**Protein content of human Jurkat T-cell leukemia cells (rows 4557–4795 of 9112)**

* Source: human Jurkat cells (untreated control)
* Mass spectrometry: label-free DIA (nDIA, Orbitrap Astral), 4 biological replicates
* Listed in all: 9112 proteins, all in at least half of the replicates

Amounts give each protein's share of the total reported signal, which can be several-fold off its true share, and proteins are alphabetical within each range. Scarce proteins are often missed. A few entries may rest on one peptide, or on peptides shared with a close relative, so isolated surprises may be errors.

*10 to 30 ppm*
* AGO3 – Protein argonaute-3
* AGPAT1 – 1-acyl-sn-glycerol-3-phosphate acyltransferase alpha
* AKT1S1 – Proline-rich AKT1 substrate 1
* ANKRD1 – Ankyrin repeat domain-containing protein 1
* APTX – Aprataxin
* ARL6IP6 – ADP-ribosylation factor-like protein 6-interacting protein 6
* ASAP1 – Arf-GAP with SH3 domain, ANK repeat and PH domain-containing protein 1
* ATG101 – Autophagy-related protein 101
* ATG13 – Autophagy-related protein 13
* ATG9A – Autophagy-related protein 9A
* ATL2 – Atlastin-2
* ATP2A3 – Sarcoplasmic/endoplasmic reticulum calcium ATPase 3
* ATPAF2 – ATP synthase mitochondrial F1 complex assembly factor 2
* BABAM1 – BRISC and BRCA1-A complex member 1
* BCAS3 – BCAS3 microtubule associated cell migration factor
* BDH1 – D-beta-hydroxybutyrate dehydrogenase, mitochondrial
* BLM – RecQ-like DNA helicase BLM
* BRAF – Serine/threonine-protein kinase B-raf
* BRD7 – Bromodomain-containing protein 7
* BRD9 – Bromodomain-containing protein 9
* BRF1 – Transcription factor IIIB 90 kDa subunit
* BRPF1 – Peregrin
* CAAP1 – Caspase activity and apoptosis inhibitor 1
* CABIN1 – Calcineurin-binding protein cabin-1
* CAMK4 – Calcium/calmodulin-dependent protein kinase type IV
* CAMSAP1 – Calmodulin-regulated spectrin-associated protein 1
* CDK13 – Cyclin-dependent kinase 13
* CDK4 – Cyclin-dependent kinase 4
* CDK8 – Cyclin-dependent kinase 8
* CENPH – Centromere protein H
* CEP85 – Centrosomal protein of 85 kDa
* CERS6 – Ceramide synthase 6
* CIR1 – Corepressor interacting with RBPJ 1
* CIT – Citron Rho-interacting kinase
* CKAP4 – Cytoskeleton-associated protein 4
* COG1 – Conserved oligomeric Golgi complex subunit 1
* COX11 – Cytochrome c oxidase assembly protein COX11, mitochondrial
* CPD – Carboxypeptidase D
* CRACR2A – EF-hand calcium-binding domain-containing protein 4B
* CTTN – Src substrate cortactin
* CTU1 – Cytoplasmic tRNA 2-thiolation protein 1
* DDX60 – Probable ATP-dependent RNA helicase DDX60
* DHX34 – Probable ATP-dependent RNA helicase DHX34
* DIAPH3 – Protein diaphanous homolog 3
* DIP2A – Disco-interacting protein 2 homolog A
* DMXL1 – DmX-like protein 1
* DNA2 – DNA replication ATP-dependent helicase/nuclease DNA2
* DNAJB12 – DnaJ homolog subfamily B member 12
* DTX3L – E3 ubiquitin-protein ligase DTX3L
* DVL1 – Segment polarity protein dishevelled homolog DVL-1
* DYRK1A – Dual specificity tyrosine-phosphorylation-regulated kinase 1A
* EGLN1 – Egl nine homolog 1
* ELOVL1 – Very long chain fatty acid elongase 1
* EML2 – Echinoderm microtubule-associated protein-like 2
* EPHX2 – Bifunctional epoxide hydrolase 2
* ERCC4 – DNA repair endonuclease XPF
* ESS2 – Splicing factor ESS-2 homolog
* ETFDH – Electron transfer flavoprotein-ubiquinone oxidoreductase, mitochondrial
* ETS2 – Protein C-ets-2
* FAM107B – Protein FAM107B
* FAM133B – Protein FAM133B
* FAM168B – Myelin-associated neurite-outgrowth inhibitor
* FAM210A – Protein FAM210A
* FAM32A – Protein FAM32A
* FBXO38 – F-box only protein 38
* FMNL1 – Formin-like protein 1
* GBP3 – Guanylate-binding protein 3
* GCSH – Glycine cleavage system H protein, mitochondrial
* GGPS1 – Geranylgeranyl pyrophosphate synthase
* GMFG – Glia maturation factor gamma
* GOLM2 – Protein GOLM2
* GPR107 – Protein GPR107
* GPR108 – Protein GPR108
* GRK3 – G protein-coupled receptor kinase 3
* GSKIP – GSK3B-interacting protein
* GXYLT1 – Glucoside xylosyltransferase 1
* HACD4 – Very-long-chain (3R)-3-hydroxyacyl-CoA dehydratase 4
* HDDC3 – Guanosine-3',5'-bis(diphosphate) 3'-pyrophosphohydrolase MESH1
* HEATR6 – HEAT repeat-containing protein 6
* HINT3 – Adenosine 5'-monophosphoramidase HINT3
* HLA-C – HLA class I histocompatibility antigen, C alpha chain
* HPS6 – BLOC-2 complex member HPS6
* HRAS – GTPase HRas
* HUS1 – Checkpoint protein HUS1
* IDH3G – Isocitrate dehydrogenase [NAD] subunit gamma, mitochondrial
* INTS2 – Integrator complex subunit 2
* ITM2B – Integral membrane protein 2B
* ITPR2 – Inositol 1,4,5-trisphosphate-gated calcium channel ITPR2
* JAM3 – Junctional adhesion molecule C
* KCTD5 – BTB/POZ domain-containing protein KCTD5
* KDELR2 – ER lumen protein-retaining receptor 2
* KNL1 – Outer kinetochore KNL1 complex subunit KNL1
* LDB1 – LIM domain-binding protein 1
* LENG8 – Leukocyte receptor cluster member 8
* LONP2 – Lon protease homolog 2, peroxisomal
* LRIF1 – Ligand-dependent nuclear receptor-interacting factor 1
* LRRC41 – Leucine-rich repeat-containing protein 41
* LRRC8A – Volume-regulated anion channel subunit LRRC8A
* LUZP1 – Leucine zipper protein 1
* MAP3K7 – Mitogen-activated protein kinase kinase kinase 7
* MAPK8 – Mitogen-activated protein kinase 8
* MAPK9 – Mitogen-activated protein kinase 9
* MARCKS – Myristoylated alanine-rich C-kinase substrate
* MAU2 – MAU2 chromatid cohesion factor homolog
* MBTD1 – MBT domain-containing protein 1
* MCRS1 – Microspherule protein 1
* MED10 – Mediator of RNA polymerase II transcription subunit 10
* MED4 – Mediator of RNA polymerase II transcription subunit 4
* MICU2 – Calcium uptake protein 2, mitochondrial
* MIOS – GATOR2 complex protein MIOS
* MKLN1 – Muskelin
* MLF2 – Myeloid leukemia factor 2
* MMAA – Methylmalonic aciduria type A protein, mitochondrial
* MOB1A – MOB kinase activator 1A
* MORC3 – MORC family CW-type zinc finger protein 3
* MRPL30 – Large ribosomal subunit protein uL30m
* MRPL34 – Large ribosomal subunit protein bL34m
* MRPS21 – Small ribosomal subunit protein bS21m
* MRTFB – Myocardin-related transcription factor B
* MSH6 – DNA mismatch repair protein Msh6
* MT-CYB – Cytochrome b
* MTMR1 – Phosphatidylinositol-3-phosphate phosphatase MTMR1
* MTMR14 – Phosphatidylinositol-3,5-bisphosphate 3-phosphatase MTMR14
* MYO5A – Unconventional myosin-Va
* MYT1 – Myelin transcription factor 1
* MZT1 – Mitotic-spindle organizing protein 1
* NAA30 – N-alpha-acetyltransferase 30
* NAA35 – N-alpha-acetyltransferase 35, NatC auxiliary subunit
* NCK2 – Cytoplasmic protein NCK2
* NDE1 – Nuclear distribution protein nudE homolog 1
* NDUFAF1 – Complex I intermediate-associated protein 30, mitochondrial
* NFIA – Nuclear factor 1 A-type
* NOA1 – Nitric oxide-associated protein 1
* NPC1 – NPC intracellular cholesterol transporter 1
* NSMCE1 – Non-structural maintenance of chromosomes element 1 homolog
* NSMCE4A – Non-structural maintenance of chromosomes element 4 homolog A
* NUDT10 – Diphosphoinositol polyphosphate phosphohydrolase 3-alpha
* OCRL – Inositol polyphosphate 5-phosphatase OCRL
* OSBPL3 – Oxysterol-binding protein-related protein 3
* OXSM – 3-oxoacyl-[acyl-carrier-protein] synthase, mitochondrial
* PACSIN3 – Protein kinase C and casein kinase substrate in neurons protein 3
* PAG1 – Phosphoprotein associated with glycosphingolipid-enriched microdomains 1
* PANK1 – Pantothenate kinase 1
* PARP4 – Protein mono-ADP-ribosyltransferase PARP4
* PDE2A – cGMP-dependent 3',5'-cyclic phosphodiesterase
* PDE4DIP – Myomegalin
* PFKFB4 – 6-phosphofructo-2-kinase/fructose-2,6-bisphosphatase 4
* PIP5K1A – Phosphatidylinositol 4-phosphate 5-kinase type-1 alpha
* PLCH1 – 1-phosphatidylinositol 4,5-bisphosphate phosphodiesterase eta-1
* PLEKHF2 – Pleckstrin homology domain-containing family F member 2
* POLG – DNA polymerase subunit gamma-1
* POMGNT2 – Protein O-linked-mannose beta-1,4-N-acetylglucosaminyltransferase 2
* PPCDC – Phosphopantothenoylcysteine decarboxylase
* PPP3CC – Serine/threonine-protein phosphatase 2B catalytic subunit gamma isoform
* PPP6R2 – Serine/threonine-protein phosphatase 6 regulatory subunit 2
* PRC1 – Protein regulator of cytokinesis 1
* PTRH1 – Peptidyl-tRNA hydrolase
* RAB24 – Ras-related protein Rab-24
* RAB9A – Ras-related protein Rab-9A
* RABGAP1L – Rab GTPase-activating protein 1-like
* RAD1 – Cell cycle checkpoint protein RAD1
* RALGAPA1 – Ral GTPase-activating protein subunit alpha-1
* RANBP6 – Ran-binding protein 6
* RCE1 – CAAX prenyl protease 2
* REL – Proto-oncogene c-Rel
* RIMOC1 – RAB7A-interacting MON1-CCZ1 complex subunit 1
* RNF25 – E3 ubiquitin-protein ligase RNF25
* RPUSD2 – Pseudouridylate synthase RPUSD2
* RPUSD3 – Mitochondrial mRNA pseudouridine synthase RPUSD3
* RREB1 – Ras-responsive element-binding protein 1
* RRN3 – RNA polymerase I-specific transcription initiation factor RRN3
* SAMD9 – Sterile alpha motif domain-containing protein 9
* SARM1 – NAD(+) hydrolase SARM1
* SATB1 – DNA-binding protein SATB1
* SETD1A – Histone-lysine N-methyltransferase SETD1A
* SETD2 – Histone-lysine N-methyltransferase SETD2
* SGF29 – SAGA-associated factor 29
* SIL1 – Nucleotide exchange factor SIL1
* SKP2 – S-phase kinase-associated protein 2
* SLC16A3 – Monocarboxylate transporter 4
* SLC25A23 – Mitochondrial adenyl nucleotide antiporter SLC25A23
* SLC25A29 – Mitochondrial basic amino acids transporter
* SLC25A40 – Mitochondrial glutathione transporter SLC25A40
* SLC35F2 – Solute carrier family 35 member F2
* SLMAP – Sarcolemmal membrane-associated protein
* SMAD4 – Mothers against decapentaplegic homolog 4
* SMARCA2 – SWI/SNF-related matrix-associated actin-dependent regulator of chromatin subfamily A member 2
* SMG5 – Nonsense-mediated mRNA decay factor SMG5
* SNIP1 – Smad nuclear-interacting protein 1
* SNX15 – Sorting nexin-15
* SPINT2 – Kunitz-type protease inhibitor 2
* SRBD1 – S1 RNA-binding domain-containing protein 1
* STRN4 – Striatin-4
* STX10 – Syntaxin-10
* STX18 – Syntaxin-18
* TAF12 – Transcription initiation factor TFIID subunit 12
* TAF1C – TATA box-binding protein-associated factor RNA polymerase I subunit C
* TAF5 – Transcription initiation factor TFIID subunit 5
* TAF6L – TAF6-like RNA polymerase II p300/CBP-associated factor-associated factor 65 kDa subunit 6L
* TAF8 – Transcription initiation factor TFIID subunit 8
* TEDC1 – Tubulin epsilon and delta complex protein 1
* TGIF1 – Homeobox protein TGIF1
* TLK2 – Serine/threonine-protein kinase tousled-like 2
* TMEM177 – Transmembrane protein 177
* TOR3A – Torsin-3A
* TPRG1L – Tumor protein p63-regulated gene 1-like protein
* TRAFD1 – TRAF-type zinc finger domain-containing protein 1
* TRAPPC11 – Trafficking protein particle complex subunit 11
* TRAPPC6B – Trafficking protein particle complex subunit 6B
* TRIM24 – Transcription intermediary factor 1-alpha
* TRUB2 – Pseudouridylate synthase TRUB2, mitochondrial
* TSPAN13 – Tetraspanin-13
* TTC33 – Tetratricopeptide repeat protein 33
* UBAC1 – Ubiquitin-associated domain-containing protein 1
* UBB/UBC – Polyubiquitin-B
* UBE2C – Ubiquitin-conjugating enzyme E2 C
* UBE2H – Ubiquitin-conjugating enzyme E2 H
* UBE2L6 – Ubiquitin/ISG15-conjugating enzyme E2 L6
* UBIAD1 – UbiA prenyltransferase domain-containing protein 1
* UBL7 – Ubiquitin-like protein 7
* UHRF2 – E3 ubiquitin-protein ligase UHRF2
* USP34 – Ubiquitin carboxyl-terminal hydrolase 34
* VAMP2 – Vesicle-associated membrane protein 2
* VAV3 – Guanine nucleotide exchange factor VAV3
* VPS13D – Intermembrane lipid transfer protein VPS13D
* VPS37A – Vacuolar protein sorting-associated protein 37A
* VRK2 – Serine/threonine-protein kinase VRK2
* WDFY1 – WD repeat and FYVE domain-containing protein 1
* WDR81 – WD repeat-containing protein 81
* WIPF2 – WAS/WASL-interacting protein family member 2
* WRN – Bifunctional 3'-5' exonuclease/ATP-dependent helicase WRN
* XXYLT1 – Xyloside xylosyltransferase 1
* ZCCHC9 – Zinc finger CCHC domain-containing protein 9
* ZCRB1 – Zinc finger CCHC-type and RNA-binding motif-containing protein 1
* ZDHHC13 – Palmitoyltransferase ZDHHC13
* ZMYM3 – Zinc finger MYM-type protein 3
* ZNF148 – Zinc finger protein 148
* ZNF384 – Zinc finger protein 384
* ZNF668 – Zinc finger protein 668